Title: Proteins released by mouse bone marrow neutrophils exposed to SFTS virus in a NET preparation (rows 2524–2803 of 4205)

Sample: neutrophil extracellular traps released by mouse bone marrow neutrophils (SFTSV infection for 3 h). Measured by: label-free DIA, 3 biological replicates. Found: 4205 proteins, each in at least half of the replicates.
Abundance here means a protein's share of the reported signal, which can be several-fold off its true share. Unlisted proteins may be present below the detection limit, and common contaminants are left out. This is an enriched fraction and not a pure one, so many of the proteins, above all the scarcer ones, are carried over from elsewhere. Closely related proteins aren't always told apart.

Dtd2 D-aminoacyl-tRNA deacylase 2 [Q8BHA3] | 27 ppm
Itga2 Integrin alpha-2 [Q62469] | 27 ppm
Fam50a Protein FAM50A [Q9WV03] | 27 ppm
Igfbp7 Insulin-like growth factor-binding protein 7 [Q61581] | 27 ppm
Eif4ebp1 Eukaryotic translation initiation factor 4E-binding protein 1 [Q60876] | 27 ppm, found in 2 of 3
Ube2f NEDD8-conjugating enzyme UBE2F [Q9CY34] | 27 ppm
Parg Poly(ADP-ribose) glycohydrolase [O88622] | 27 ppm
Mier1 Mesoderm induction early response protein 1 [Q5UAK0] | 27 ppm
Stub1 E3 ubiquitin-protein ligase CHIP [Q9WUD1] | 27 ppm
Mgat1 Alpha-1,3-mannosyl-glycoprotein 2-beta-N-acetylglucosaminyltransferase [P27808] | 27 ppm
Ap1s1 AP-1 complex subunit sigma-1A [P61967] | 27 ppm
Ripk1 Receptor-interacting serine/threonine-protein kinase 1 [Q60855] | 27 ppm
Ints3 Integrator complex subunit 3 [Q7TPD0] | 27 ppm
Smchd1 Structural maintenance of chromosomes flexible hinge domain-containing protein 1 [Q6P5D8] | 27 ppm
Mdp1 Magnesium-dependent phosphatase 1 [Q9D967] | 27 ppm
Ankrd17 Ankyrin repeat domain-containing protein 17 [Q99NH0] | 27 ppm
Itga6 Integrin alpha-6 [Q61739] | 27 ppm
Mapre2 Microtubule-associated protein RP/EB family member 2 [Q8R001] | 27 ppm
Pcbd2 Pterin-4-alpha-carbinolamine dehydratase 2 [Q9CZL5] | 27 ppm
Rap1gap2 Rap1 GTPase-activating protein 2 [Q5SVL6] | 27 ppm
Ptgs1 Prostaglandin G/H synthase 1 [P22437] | 27 ppm
Pcid2 PCI domain-containing protein 2 [Q8BFV2] | 27 ppm
Hadh Hydroxyacyl-coenzyme A dehydrogenase, mitochondrial [Q61425] | 27 ppm
Vcpip1 Deubiquitinating protein VCPIP1 [Q8CDG3] | 27 ppm
Galc Galactocerebrosidase [P54818] | 27 ppm
Faim Fas apoptotic inhibitory molecule 1 [Q9WUD8] | 27 ppm
Mms19 MMS19 nucleotide excision repair protein homolog [Q9D071] | 27 ppm
Dgkh Diacylglycerol kinase eta [D3YXJ0] | 27 ppm
Pycr2 Pyrroline-5-carboxylate reductase 2 [Q922Q4] | 27 ppm
Ints7 Integrator complex subunit 7 [Q7TQK1] | 26 ppm
Fermt2 Fermitin family homolog 2 [Q8CIB5] | 26 ppm
Cpe Carboxypeptidase E [Q00493] | 26 ppm
Cnot7 CCR4-NOT transcription complex subunit 7 [Q60809] | 26 ppm
Acat1 Acetyl-CoA acetyltransferase, mitochondrial [Q8QZT1] | 26 ppm
Thoc2 THO complex subunit 2 [B1AZI6] | 26 ppm
Glrx5 Glutaredoxin-related protein 5, mitochondrial [Q80Y14] | 26 ppm
Ctdp1 RNA polymerase II subunit A C-terminal domain phosphatase [Q7TSG2] | 26 ppm
Akt1 RAC-alpha serine/threonine-protein kinase [P31750] | 26 ppm
Lrrk2 Leucine-rich repeat serine/threonine-protein kinase 2 [Q5S006] | 26 ppm
Smarca4 SWI/SNF-related matrix-associated actin-dependent regulator of chromatin subfamily A member 4 [Q3TKT4] | 26 ppm
Prorsd1 Prolyl-tRNA synthetase associated domain-containing protein 1 [Q9D820] | 26 ppm
Clp1 Polyribonucleotide 5'-hydroxyl-kinase Clp1 [Q99LI9] | 26 ppm
Cryl1 Lambda-crystallin homolog [Q99KP3] | 26 ppm
Lamtor2 Ragulator complex protein LAMTOR2 [Q9JHS3] | 26 ppm
Gamt Guanidinoacetate N-methyltransferase [O35969] | 26 ppm
Pde6d Retinal rod rhodopsin-sensitive cGMP 3',5'-cyclic phosphodiesterase subunit delta [O55057] | 26 ppm
Cnot2 CCR4-NOT transcription complex subunit 2 [Q8C5L3] | 26 ppm
Slc25a11 Mitochondrial 2-oxoglutarate/malate carrier protein [Q9CR62] | 26 ppm
Bpnt1 3'(2'),5'-bisphosphate nucleotidase 1 [Q9Z0S1] | 26 ppm
Raf1 RAF proto-oncogene serine/threonine-protein kinase [Q99N57] | 26 ppm
Tbc1d9b TBC1 domain family member 9B [Q5SVR0] | 26 ppm
Pofut1 GDP-fucose protein O-fucosyltransferase 1 [Q91ZW2] | 26 ppm
Srpk2 SRSF protein kinase 2 [O54781] | 26 ppm
Scrn2 Secernin-2 [Q8VCA8] | 26 ppm
Pitpnm1 Membrane-associated phosphatidylinositol transfer protein 1 [O35954] | 26 ppm
Ap3s1 AP-3 complex subunit sigma-1 [Q9DCR2] | 26 ppm
Ptpn1 Tyrosine-protein phosphatase non-receptor type 1 [P35821] | 26 ppm
Ptpn2 Tyrosine-protein phosphatase non-receptor type 2 [Q06180] | 26 ppm
Ikbkg NF-kappa-B essential modulator [O88522] | 26 ppm, found in 2 of 3
Srpk1 SRSF protein kinase 1 [O70551] | 26 ppm
Cul4a Cullin-4A [Q3TCH7] | 26 ppm
Tbc1d10c Carabin [Q8C9V1] | 26 ppm
Wdr26 WD repeat-containing protein 26 [Q8C6G8] | 26 ppm
Thoc1 THO complex subunit 1 [Q8R3N6] | 26 ppm
Mtmr6 Phosphatidylinositol-3,5-bisphosphate 3-phosphatase MTMR6 [Q8VE11] | 26 ppm
Flt4 Vascular endothelial growth factor receptor 3 [P35917] | 26 ppm
Tbc1d22a TBC1 domain family member 22A [Q8R5A6] | 26 ppm
Malt1 Mucosa-associated lymphoid tissue lymphoma translocation protein 1 homolog [Q2TBA3] | 26 ppm
Smarce1 SWI/SNF-related matrix-associated actin-dependent regulator of chromatin subfamily E member 1 [O54941] | 26 ppm
Fli1 Friend leukemia integration 1 transcription factor [P26323] | 26 ppm
Lrmda Leucine-rich melanocyte differentiation-associated protein [Q9D9B4] | 25 ppm
Serf2 Small EDRK-rich factor 2 [P84102] | 25 ppm
Hsd17b4 Peroxisomal multifunctional enzyme type 2 [P51660] | 25 ppm
Fn3krp Ketosamine-3-kinase [Q8K274] | 25 ppm
Hdac10 Polyamine deacetylase HDAC10 [Q6P3E7] | 25 ppm
Lnpep Leucyl-cystinyl aminopeptidase [Q8C129] | 25 ppm
Tbl1xr1 F-box-like/WD repeat-containing protein TBL1XR1 [Q8BHJ5] | 25 ppm
Rap2c Ras-related protein Rap-2c [Q8BU31] | 25 ppm
Prpf3 U4/U6 small nuclear ribonucleoprotein Prp3 [Q922U1] | 25 ppm
Vdac1 Non-selective voltage-gated ion channel VDAC1 [Q60932] | 25 ppm
Zw10 Centromere/kinetochore protein zw10 homolog [O54692] | 25 ppm
Tbcc Tubulin-specific chaperone C [Q8VCN9] | 25 ppm
Lama2 Laminin subunit alpha-2 [Q60675] | 25 ppm
Agps Alkyldihydroxyacetonephosphate synthase, peroxisomal [Q8C0I1] | 25 ppm
Nat10 RNA cytidine acetyltransferase [Q8K224] | 25 ppm
Klc4 Kinesin light chain 4 [Q9DBS5] | 25 ppm
Acy1 Aminoacylase-1 [Q99JW2] | 25 ppm
Nek7 Serine/threonine-protein kinase Nek7 [Q9ES74] | 25 ppm
Ppip5k2 Inositol hexakisphosphate and diphosphoinositol-pentakisphosphate kinase 2 [Q6ZQB6] | 25 ppm
Arfgap1 ADP-ribosylation factor GTPase-activating protein 1 [Q9EPJ9] | 25 ppm
Larp1 La-related protein 1 [Q6ZQ58] | 25 ppm
Emilin2 EMILIN-2 [Q8K482] | 25 ppm
Irf2 Interferon regulatory factor 2 [P23906] | 25 ppm
Paf1 RNA polymerase II-associated factor 1 homolog [Q8K2T8] | 25 ppm
Sec24a Protein transport protein Sec24A [Q3U2P1] | 25 ppm
Rbm26 RNA-binding protein 26 [Q6NZN0] | 25 ppm
Prrc2c Protein PRRC2C [Q3TLH4] | 25 ppm
Cyb5a Cytochrome b5 [P56395] | 25 ppm
Htatsf1 17S U2 SnRNP complex component HTATSF1 [Q8BGC0] | 25 ppm
Poldip3 Polymerase delta-interacting protein 3 [Q8BG81] | 25 ppm
Acads Short-chain specific acyl-CoA dehydrogenase, mitochondrial [Q07417] | 25 ppm
Slc25a3 Solute carrier family 25 member 3 [Q8VEM8] | 25 ppm
Tnc Tenascin [Q80YX1] | 25 ppm
Dhx8 ATP-dependent RNA helicase DHX8 [A2A4P0] | 25 ppm
Fubp3 Far upstream element (FUSE) binding protein 3 [A2AJ72] | 25 ppm
Cpsf1 Cleavage and polyadenylation specificity factor subunit 1 [Q9EPU4] | 25 ppm
Prcp Lysosomal Pro-X carboxypeptidase [Q7TMR0] | 25 ppm
Arg1 Arginase-1 [Q61176] | 25 ppm
Mpst 3-mercaptopyruvate sulfurtransferase [Q99J99] | 25 ppm
Elp1 Elongator complex protein 1 [Q7TT37] | 25 ppm
Gpr84 G-protein coupled receptor 84 [Q8CIM5] | 25 ppm
Htt Huntingtin [P42859] | 25 ppm
Adap1 ArfGAP with dual PH domains 1 [E9PY16] | 25 ppm
Smarcd2 SWI/SNF-related matrix-associated actin-dependent regulator of chromatin subfamily D member 2 [Q99JR8] | 25 ppm
Guk1 Guanylate kinase [Q64520] | 25 ppm
Map4k2 Mitogen-activated protein kinase kinase kinase kinase 2 [Q61161] | 25 ppm
Lyst Lysosomal-trafficking regulator [P97412] | 25 ppm
Nmt2 Glycylpeptide N-tetradecanoyltransferase 2 [O70311] | 25 ppm
Tmx3 Protein disulfide-isomerase TMX3 [Q8BXZ1] | 25 ppm, found in 2 of 3
Tbc1d17 TBC1 domain family member 17 [Q8BYH7] | 25 ppm
Msh6 DNA mismatch repair protein Msh6 [P54276] | 25 ppm
Ehbp1l1 EH domain-binding protein 1-like protein 1 [Q99MS7] | 25 ppm
Cdkn2aip CDKN2A-interacting protein [Q8BI72] | 25 ppm
Rab27a Ras-related protein Rab-27A [Q9ERI2] | 25 ppm
Slc27a4 Long-chain fatty acid transport protein 4 [Q91VE0] | 25 ppm
Shoc2 Leucine-rich repeat protein SHOC-2 [O88520] | 25 ppm
Dpp7 Dipeptidyl peptidase 2 [Q9ET22] | 24 ppm
Spg21 Maspardin [Q9CQC8] | 24 ppm
Irf2bp2 Interferon regulatory factor 2-binding protein 2 [E9Q1P8] | 24 ppm
Tnf Tumor necrosis factor [P06804] | 24 ppm
Slc28a2 Sodium/nucleoside cotransporter 2 [O88627] | 24 ppm
Larp7 La-related protein 7 [Q05CL8] | 24 ppm
Robo2 Roundabout homolog 2 [Q7TPD3] | 24 ppm
Xpot Exportin-T [Q9CRT8] | 24 ppm
Gatm Glycine amidinotransferase, mitochondrial [Q9D964] | 24 ppm
Lgals3bp Galectin-3-binding protein [Q07797] | 24 ppm
Vps11 Vacuolar protein sorting-associated protein 11 homolog [Q91W86] | 24 ppm
Q8C708 Transmembrane protein C16orf54 homolog | 24 ppm
Erc1 ELKS/Rab6-interacting/CAST family member 1 [Q99MI1] | 24 ppm
Arfgef1 Brefeldin A-inhibited guanine nucleotide-exchange protein 1 [G3X9K3] | 24 ppm
Exoc8 Exocyst complex component 8 [Q6PGF7] | 24 ppm
Rbks Ribokinase [Q8R1Q9] | 24 ppm
Ube4a Ubiquitin conjugation factor E4 A [E9Q735] | 24 ppm
Pdxdc1 Pyridoxal-dependent decarboxylase domain-containing protein 1 [Q99K01] | 24 ppm
Gak Cyclin-G-associated kinase [Q99KY4] | 24 ppm
Smap1 Stromal membrane-associated protein 1 [Q91VZ6] | 24 ppm
Alox15 Polyunsaturated fatty acid lipoxygenase ALOX15 [P39654] | 24 ppm
Napg Gamma-soluble NSF attachment protein [Q9CWZ7] | 24 ppm
Dock10 Dedicator of cytokinesis protein 10 [Q8BZN6] | 24 ppm
Tkfc Triokinase/FMN cyclase [Q8VC30] | 24 ppm
Zzef1 Zinc finger ZZ-type and EF-hand domain-containing protein 1 [Q5SSH7] | 24 ppm
Slc4a1 Band 3 anion transport protein [P04919] | 24 ppm
Gid8 Glucose-induced degradation protein 8 homolog [Q9D7M1] | 24 ppm
Ptprk Receptor-type tyrosine-protein phosphatase kappa [P35822] | 24 ppm
Vps45 Vacuolar protein sorting-associated protein 45 [P97390] | 24 ppm
Gabarap Gamma-aminobutyric acid receptor-associated protein [Q9DCD6] | 24 ppm
Snapin SNARE-associated protein Snapin [Q9Z266] | 24 ppm
Cep170 Centrosomal protein of 170 kDa [Q6A065] | 24 ppm
FAM120A Constitutive coactivator of PPAR-gamma-like protein 1 [Q6A0A9] | 24 ppm
Pofut2 GDP-fucose protein O-fucosyltransferase 2 [Q8VHI3] | 24 ppm
Slc44a2 Choline transporter-like protein 2 [Q8BY89] | 24 ppm
Stag1 Cohesin subunit SA-1 [Q9D3E6] | 24 ppm
Suds3 Sin3 histone deacetylase corepressor complex component SDS3 [Q8BR65] | 24 ppm
Pklr Pyruvate kinase PKLR [P53657] | 24 ppm
Bcl7b B-cell CLL/lymphoma 7 protein family member B [Q921K9] | 24 ppm
Ccr1 C-C chemokine receptor type 1 [P51675] | 24 ppm
Cops6 COP9 signalosome complex subunit 6 [O88545] | 24 ppm
Osbpl11 Oxysterol-binding protein-related protein 11 [Q8CI95] | 24 ppm
Rbm7 RNA-binding protein 7 [Q9CQT2] | 24 ppm
Scaf8 SR-related and CTD-associated factor 8 [Q6DID3] | 24 ppm
Znf106 Zinc finger protein 106 [O88466] | 24 ppm
Rps29 Small ribosomal subunit protein uS14 [P62274] | 24 ppm
Arfgef2 Brefeldin A-inhibited guanine nucleotide-exchange protein 2 [A2A5R2] | 24 ppm
Dusp23 Dual specificity protein phosphatase 23 [Q6NT99] | 23 ppm, found in 2 of 3
Acadm Medium-chain specific acyl-CoA dehydrogenase, mitochondrial [P45952] | 23 ppm
Nfyc Nuclear transcription factor Y subunit gamma [P70353] | 23 ppm
Son Protein SON [Q9QX47] | 23 ppm
Ubap2l Ubiquitin-associated protein 2-like [Q80X50] | 23 ppm
Atp1a3 Sodium/potassium-transporting ATPase subunit alpha-3 [Q6PIC6] | 23 ppm
Arl6ip5 PRA1 family protein 3 [Q8R5J9] | 23 ppm
Fcgr4 Low affinity immunoglobulin gamma Fc region receptor III-A [A0A0B4J1G0] | 23 ppm
Rabep2 Rab GTPase-binding effector protein 2 [Q91WG2] | 23 ppm
Chkb Choline/ethanolamine kinase [O55229] | 23 ppm
Pola2 DNA polymerase alpha subunit B [P33611] | 23 ppm
Crip1 Cysteine-rich protein 1 [P63254] | 23 ppm
Prpf38b Pre-mRNA-splicing factor 38B [Q80SY5] | 23 ppm
Cd101 Immunoglobulin superfamily member 2 [A8E0Y8] | 23 ppm
Eea1 Early endosome antigen 1 [Q8BL66] | 23 ppm
Acot1 Acyl-coenzyme A thioesterase 1 [O55137] | 23 ppm
Phkb Phosphorylase b kinase regulatory subunit beta [Q7TSH2] | 23 ppm
Rnf7 RING-box protein 2 [Q9WTZ1] | 23 ppm
Itpk1 Inositol-tetrakisphosphate 1-kinase [Q8BYN3] | 23 ppm
Itm2b Integral membrane protein 2B [O89051] | 23 ppm
Vps33a Vacuolar protein sorting-associated protein 33A [Q9D2N9] | 23 ppm
Ptpn23 Tyrosine-protein phosphatase non-receptor type 23 [Q6PB44] | 23 ppm
Htatip2 Protein HTATIP2 [Q9Z2G9] | 23 ppm
Ppcs Phosphopantothenate--cysteine ligase [Q8VDG5] | 23 ppm
Pitrm1 Presequence protease, mitochondrial [Q8K411] | 23 ppm
Btf3 Transcription factor BTF3 [Q64152] | 23 ppm
Mapk7 Mitogen-activated protein kinase 7 [Q9WVS8] | 23 ppm
Mogs Mannosyl-oligosaccharide glucosidase [Q80UM7] | 23 ppm
Eif2b4 Translation initiation factor eIF2B subunit delta [Q61749] | 23 ppm
Slc7a5 Large neutral amino acids transporter small subunit 1 [Q9Z127] | 23 ppm
Kif2a Kinesin-like protein KIF2A [P28740] | 23 ppm
Rilpl2 RILP-like protein 2 [Q99LE1] | 23 ppm
Setd3 Actin-histidine N-methyltransferase [Q91WC0] | 23 ppm
Vps35l VPS35 endosomal protein-sorting factor-like [Q8BWQ6] | 23 ppm
Tor1a Torsin-1A [Q9ER39] | 23 ppm
Eif2b3 Translation initiation factor eIF2B subunit gamma [B1AUN2] | 23 ppm
Atp6ap1 V-type proton ATPase subunit S1 [Q9R1Q9] | 23 ppm
Sh3bp2 SH3 domain-binding protein 2 [Q06649] | 23 ppm
Ncaph Condensin complex subunit 2 [Q8C156] | 23 ppm
Brd4 Bromodomain-containing protein 4 [Q9ESU6] | 23 ppm
Ik Protein Red [Q9Z1M8] | 23 ppm
Atg16l1 Autophagy-related protein 16-1 [Q8C0J2] | 23 ppm
Atxn2 Ataxin-2 [O70305] | 23 ppm
Bod1l Biorientation of chromosomes in cell division protein 1-like 1 [E9Q6J5] | 23 ppm
Pkp1 Plakophilin-1 [P97350] | 23 ppm
Notch3 Neurogenic locus notch homolog protein 3 [Q61982] | 23 ppm
Ranbp9 Ran-binding protein 9 [P69566] | 23 ppm
Cyth1 Cytohesin-1 [Q9QX11] | 23 ppm
Prxl2b Prostamide/prostaglandin F synthase [Q9DB60] | 23 ppm
Zfand2b AN1-type zinc finger protein 2B [Q91X58] | 23 ppm
Dennd10 DENN domain-containing protein 10 [Q9D8N2] | 23 ppm
Vrk3 Serine/threonine-protein kinase VRK3 [Q8K3G5] | 23 ppm
Macf1 Microtubule-actin cross-linking factor 1, isoforms 1/2/3/4 [Q9QXZ0] | 23 ppm
Dmxl1 DmX-like protein 1 [Q6PNC0] | 23 ppm
Nfatc1 Nuclear factor of activated T-cells, cytoplasmic 1 [O88942] | 23 ppm
Abhd5 1-acylglycerol-3-phosphate O-acyltransferase ABHD5 [Q9DBL9] | 23 ppm
Pole3 DNA polymerase epsilon subunit 3 [Q9JKP7] | 23 ppm
B3GNT2 N-acetyllactosaminide beta-1,3-N-acetylglucosaminyltransferase 2 [Q9Z222] | 23 ppm
Smurf1 E3 ubiquitin-protein ligase SMURF1 [Q9CUN6] | 23 ppm, found in 2 of 3
Twsg1 Twisted gastrulation protein homolog 1 [Q9EP52] | 23 ppm
Mcmbp Mini-chromosome maintenance complex-binding protein [Q8R3C0] | 23 ppm
Agpat2 1-acyl-sn-glycerol-3-phosphate acyltransferase beta [Q8K3K7] | 23 ppm
Opa1 Dynamin-like GTPase OPA1, mitochondrial [P58281] | 22 ppm
Rae1 mRNA export factor [Q8C570] | 22 ppm
Man1b1 Endoplasmic reticulum mannosyl-oligosaccharide 1,2-alpha-mannosidase [A2AJ15] | 22 ppm
Tbc1d8 TBC1 domain family member 8 [Q9Z1A9] | 22 ppm
Ptprm Receptor-type tyrosine-protein phosphatase mu [P28828] | 22 ppm
Strn3 Striatin-3 [Q9ERG2] | 22 ppm
Lsm2 U6 snRNA-associated Sm-like protein LSm2 [O35900] | 22 ppm
Cc2d1a Coiled-coil and C2 domain-containing protein 1A [Q8K1A6] | 22 ppm
Cutc Copper homeostasis protein cutC homolog [Q9D8X1] | 22 ppm, found in 2 of 3
Gins3 DNA replication complex GINS protein PSF3 [Q9CY94] | 22 ppm
Lrpap1 Alpha-2-macroglobulin receptor-associated protein [P55302] | 22 ppm
Ppt1 Palmitoyl-protein thioesterase 1 [O88531] | 22 ppm
Aldob Fructose-bisphosphate aldolase B [Q91Y97] | 22 ppm
Macroh2a2 Core histone macro-H2A.2 [Q8CCK0] | 22 ppm
Atp6v1d V-type proton ATPase subunit D [P57746] | 22 ppm
Csad Cysteine sulfinic acid decarboxylase [Q9DBE0] | 22 ppm, found in 2 of 3
Lamb2 Laminin subunit beta-2 [Q61292] | 22 ppm
Cdk9 Cyclin-dependent kinase 9 [Q99J95] | 22 ppm
Rnf114 E3 ubiquitin-protein ligase RNF114 [Q9ET26] | 22 ppm, found in 2 of 3
Fbxw11 F-box/WD repeat-containing protein 11 [Q5SRY7] | 22 ppm
Usp25 Ubiquitin carboxyl-terminal hydrolase 25 [P57080] | 22 ppm
Ntpcr Cancer-related nucleoside-triphosphatase homolog [Q9CQA9] | 22 ppm
Sumo3 Small ubiquitin-related modifier 3 [Q9Z172] | 22 ppm
Rab1a Ras-related protein Rab-1A [P62821] | 22 ppm
Irgq Immunity-related GTPase family Q protein [Q8VIM9] | 22 ppm
Pam Peptidyl-glycine alpha-amidating monooxygenase [P97467] | 22 ppm
Epx Eosinophil peroxidase [P49290] | 22 ppm
Hvcn1 Voltage-gated hydrogen channel 1 [Q3U2S8] | 22 ppm
Nup214 Nuclear pore complex protein Nup214 [Q80U93] | 22 ppm
Dnajc3 DnaJ homolog subfamily C member 3 [Q91YW3] | 22 ppm
Ints11 Integrator complex subunit 11 [Q9CWS4] | 22 ppm
Nmi N-myc-interactor [O35309] | 22 ppm
Nrf1 Nuclear respiratory factor 1 [Q9WU00] | 22 ppm
Prpf6 Pre-mRNA-processing factor 6 [Q91YR7] | 22 ppm
Dpp8 Dipeptidyl peptidase 8 [Q80YA7] | 22 ppm
Toe1 Target of EGR1 protein 1 [Q9D2E2] | 22 ppm
Mtap S-methyl-5'-thioadenosine phosphorylase [Q9CQ65] | 22 ppm
Ca3 Carbonic anhydrase 3 [P16015] | 22 ppm
Slc4a1ap Solute carrier family 4 (anion exchanger), member 1, adaptor protein [E9PX68] | 22 ppm
Tpp1 Tripeptidyl-peptidase 1 [O89023] | 22 ppm
Msrb1 Methionine-R-sulfoxide reductase B1 [Q9JLC3] | 22 ppm
Trappc4 Trafficking protein particle complex subunit 4 [Q9ES56] | 22 ppm
Bcas2 Pre-mRNA-splicing factor SPF27 [Q9D287] | 22 ppm
Sdhb Succinate dehydrogenase [ubiquinone] iron-sulfur subunit, mitochondrial [Q9CQA3] | 22 ppm
Bltp3b Bridge-like lipid transfer protein family member 3B [A2RSJ4] | 22 ppm, found in 2 of 3